## GLYMA_16G048100 – Alpha-mannosidase, Glycine max

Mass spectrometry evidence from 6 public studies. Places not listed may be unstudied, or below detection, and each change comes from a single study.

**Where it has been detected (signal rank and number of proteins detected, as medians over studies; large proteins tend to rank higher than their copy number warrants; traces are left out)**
• alternative protein food: no. 310 of 4300 (1 study)
• tempeh (microbial community with Glycine max): no. 320 of 1100 (1 study)
• tofu: no. 360 of 1300 (1 study)
• seed: no. 610 of 3500 (1 study)
• miso (microbial community with Glycine max): no. 780 of 1200 (1 study)
• root: no. 1900 of 5500 (1 study)
• leaf: no. 2200 of 7200 (1 study)
• radicle: no. 1500 of 3100 (1 study)